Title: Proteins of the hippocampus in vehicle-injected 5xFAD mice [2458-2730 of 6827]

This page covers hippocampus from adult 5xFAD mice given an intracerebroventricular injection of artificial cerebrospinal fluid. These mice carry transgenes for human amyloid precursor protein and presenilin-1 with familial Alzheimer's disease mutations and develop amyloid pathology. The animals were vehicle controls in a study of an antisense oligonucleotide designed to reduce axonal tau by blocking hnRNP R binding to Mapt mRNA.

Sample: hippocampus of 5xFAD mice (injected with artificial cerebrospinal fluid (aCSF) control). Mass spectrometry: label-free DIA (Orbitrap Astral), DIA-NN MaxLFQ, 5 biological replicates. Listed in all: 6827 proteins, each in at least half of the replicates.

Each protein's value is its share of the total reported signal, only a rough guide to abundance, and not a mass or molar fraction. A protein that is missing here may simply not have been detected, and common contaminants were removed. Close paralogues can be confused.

2458. Camk1  35 ppm
2459. Rasa1  35 ppm
2460. Eif3j1/Eif3j2  35 ppm
2461. Lancl3  35 ppm
2462. Ugt8  35 ppm
2463. Pde6d  35 ppm
2464. Npc1  35 ppm
2465. Dmac2l  35 ppm
2466. Lysmd1  35 ppm
2467. Rnaset2a/Rnaset2b  35 ppm
2468. Cdc37l1  35 ppm
2469. Slc49a4  35 ppm
2470. Mterf2  35 ppm
2471. Enpp4  35 ppm
2472. Setd3  35 ppm
2473. Sec24b  35 ppm
2474. Nolc1  35 ppm
2475. Yipf4  35 ppm
2476. Pcnp  35 ppm
2477. Exoc3  35 ppm
2478. Gsdme  35 ppm
2479. Lpgat1  35 ppm
2480. Abhd11  35 ppm
2481. Enah  34 ppm
2482. Ddx19a  34 ppm
2483. 2310061I04Rik  34 ppm
2484. Doc2a  34 ppm
2485. Thoc1  34 ppm
2486. Tmem63b  34 ppm
2487. Nup62  34 ppm
2488. Xpo6  34 ppm
2489. Aacs  34 ppm
2490. Ppm1b  34 ppm
2491. Clec2l  34 ppm
2492. Slc25a24  34 ppm
2493. Slc7a1  34 ppm
2494. Arrb1  34 ppm
2495. Smpd3  34 ppm
2496. Scrn2  34 ppm
2497. Mindy1  34 ppm
2498. Dclk2  34 ppm
2499. Nf1  34 ppm
2500. Slc25a42  34 ppm
2501. Oplah  34 ppm
2502. Rnf14  34 ppm
2503. Acsl5  34 ppm
2504. Tsfm  34 ppm
2505. Smyd5  34 ppm
2506. Limk1  34 ppm
2507. Pabir1  34 ppm
2508. Naa35  34 ppm
2509. Nek7  34 ppm
2510. Ubr4  34 ppm
2511. Plxnd1  34 ppm
2512. Ift22  34 ppm
2513. Capn2  33 ppm
2514. D17h6s53e  33 ppm
2515. Vcpip1  33 ppm
2516. Cald1  33 ppm
2517. Gstm4  33 ppm
2518. Ptk2  33 ppm
2519. Eef1e1  33 ppm
2520. Diaph2  33 ppm
2521. Hmgn2  33 ppm
2522. Uck1  33 ppm
2523. Ncln  33 ppm
2524. Phyhd1  33 ppm
2525. Inpp5j  33 ppm
2526. Anpep  33 ppm
2527. Hhatl  33 ppm
2528. Fads2  33 ppm
2529. Araf  33 ppm
2530. Tyw5  33 ppm
2531. Ppfia3  33 ppm
2532. Q9CYI0, Protein Njmu-R1  33 ppm
2533. Sec61a1  33 ppm
2534. Nudcd1  33 ppm
2535. Khdrbs1  33 ppm
2536. Nomo1  33 ppm
2537. Alg5  33 ppm
2538. Mug1  33 ppm
2539. Il1rap  33 ppm
2540. Ttc38  33 ppm
2541. Chrm4  33 ppm
2542. Baalc  33 ppm
2543. Vldlr  33 ppm
2544. Timmdc1  32 ppm
2545. Tars1  32 ppm
2546. Sema4d  32 ppm
2547. Gstm2  32 ppm
2548. Vti1a  32 ppm
2549. Ifitm3  32 ppm
2550. Aldh1a2  32 ppm
2551. Ddx39b  32 ppm
2552. Dcxr  32 ppm
2553. Tm9sf4  32 ppm
2554. Spart  32 ppm
2555. Nova1  32 ppm
2556. Parp3  32 ppm
2557. Slc9a6  32 ppm
2558. Sypl1  32 ppm
2559. Asap1  32 ppm
2560. Eva1a  32 ppm
2561. Lingo2  32 ppm
2562. Pnkp  32 ppm
2563. Eefsec  32 ppm
2564. Faf2  32 ppm
2565. Kirrel3  32 ppm
2566. Clcc1  32 ppm
2567. Pld4  32 ppm
2568. Yrdc  32 ppm
2569. Srcin1  32 ppm
2570. Nlgn4l  32 ppm
2571. Nefh  32 ppm
2572. Sf3a3  32 ppm
2573. Nucb2  32 ppm
2574. Pcdhb14  32 ppm
2575. Tpd52l1  32 ppm
2576. Syne1  32 ppm
2577. Clic6  32 ppm
2578. Fam234a  32 ppm
2579. Itga1  32 ppm
2580. S100a11  32 ppm
2581. Nckap1l  32 ppm
2582. Mtres1  32 ppm
2583. Cth  32 ppm
2584. Zyg11b  31 ppm
2585. C2cd4c  31 ppm
2586. Mtnd5  31 ppm
2587. Syncrip  31 ppm
2588. Acox3  31 ppm
2589. Dpy30  31 ppm
2590. Ap3m2  31 ppm
2591. Kcnj13  31 ppm
2592. Apip  31 ppm
2593. Gstt1  31 ppm
2594. Fasn  31 ppm
2595. Grin1  31 ppm
2596. Dab2ip  31 ppm
2597. Pakap  31 ppm
2598. Tbcel  31 ppm
2599. Pcnx4  31 ppm, detected in 4 of 5
2600. Hnrnpu  31 ppm
2601. Smim20  31 ppm
2602. Zbtb8os  31 ppm
2603. Fkbp9  31 ppm
2604. Hk3  31 ppm
2605. Sil1  31 ppm
2606. Ccar2  31 ppm
2607. Slc6a15  31 ppm
2608. Dcun1d3  31 ppm
2609. Adgrl3  31 ppm
2610. Mapk14  31 ppm
2611. Atg4b  31 ppm
2612. Clip3  31 ppm
2613. RTRAF  31 ppm
2614. Rcan1  31 ppm
2615. QNG1  31 ppm
2616. Sik3  31 ppm
2617. Cyp4f14  31 ppm
2618. Ogfr  31 ppm
2619. Lars1  31 ppm
2620. Iqgap1  31 ppm
2621. Spryd7  31 ppm
2622. Cpt1c  31 ppm
2623. Sos1  31 ppm
2624. Fam217b  31 ppm
2625. Surf1  30 ppm
2626. Gbp3  30 ppm
2627. Nptx2  30 ppm
2628. Grk3  30 ppm
2629. Agl  30 ppm
2630. Adam11  30 ppm
2631. Abcb9  30 ppm
2632. Slc29a2  30 ppm
2633. Gbp5  30 ppm
2634. Lamtor1  30 ppm
2635. Prepl  30 ppm
2636. H2-K1  30 ppm
2637. Lclat1  30 ppm
2638. Txndc9  30 ppm
2639. Rps27  30 ppm
2640. Cnot6l  30 ppm, detected in 3 of 5
2641. Gcdh  30 ppm
2642. S100a4  30 ppm
2643. Ptprn  30 ppm
2644. Retreg2  30 ppm
2645. Chchd7  30 ppm
2646. Ndufaf7  30 ppm
2647. Soat1  30 ppm
2648. Slc25a15  30 ppm
2649. Prr12  30 ppm
2650. Ctsf  30 ppm
2651. Srgap2  30 ppm
2652. Uckl1  30 ppm
2653. Slc37a4  30 ppm
2654. Tbc1d22b  30 ppm
2655. Mark2  30 ppm
2656. Arhgap25  30 ppm
2657. Micu3  30 ppm
2658. Irf2bp1  30 ppm
2659. Nucks1  30 ppm
2660. Ubap1  30 ppm
2661. Ramac  30 ppm
2662. Efr3b  30 ppm
2663. Hnrnpm  30 ppm
2664. Chrm1  30 ppm
2665. Rap1gap  30 ppm
2666. Serinc5  30 ppm
2667. Cand2  29 ppm
2668. Apbb1ip  29 ppm
2669. Emc8  29 ppm
2670. Ugdh  29 ppm
2671. Cmtm5  29 ppm
2672. Bpnt2  29 ppm
2673. Prps1  29 ppm
2674. Csnk2a1  29 ppm
2675. Pdcl3  29 ppm
2676. Eif2b1  29 ppm
2677. Bloc1s1  29 ppm
2678. Tnfrsf21  29 ppm
2679. FAM120A  29 ppm
2680. Lpcat2  29 ppm
2681. Bag3  29 ppm
2682. Qrsl1  29 ppm
2683. Cpq  29 ppm
2684. Srprb  29 ppm
2685. Rusf1  29 ppm
2686. Rcsd1  29 ppm
2687. Necab1  29 ppm
2688. Amacr  29 ppm
2689. Dusp23  29 ppm
2690. Vkorc1l1  29 ppm
2691. Actl6a  29 ppm
2692. S100a1  29 ppm
2693. Tmem160  29 ppm
2694. Bad  29 ppm
2695. Hccs  29 ppm
2696. Sult4a1  29 ppm
2697. Dmwd  29 ppm
2698. Ggps1  29 ppm
2699. Cers1  29 ppm
2700. Spg21  29 ppm
2701. Prkcb  29 ppm
2702. Dbn1  29 ppm
2703. Man1a1  29 ppm
2704. Lrsam1  29 ppm
2705. Cpsf1  29 ppm
2706. Eif3e  29 ppm
2707. Kif21a  29 ppm
2708. Wdr48  29 ppm
2709. Dtna  29 ppm
2710. Sntb2  29 ppm
2711. Sec11c  29 ppm
2712. Tcp11l1  29 ppm
2713. Gabrb2  29 ppm
2714. Acy3  29 ppm
2715. AW551984  29 ppm
2716. Yif1b  29 ppm
2717. Ephb2  28 ppm
2718. Mpzl1  28 ppm
2719. Pank2  28 ppm
2720. Cntnap5a  28 ppm
2721. Klc1  28 ppm
2722. Nudt21  28 ppm
2723. Pank4  28 ppm
2724. Dido1  28 ppm
2725. Slc15a2  28 ppm
2726. Dctn5  28 ppm
2727. Steap3  28 ppm
2728. Rfc4  28 ppm
2729. Prmt5  28 ppm
2730. Ggt1  28 ppm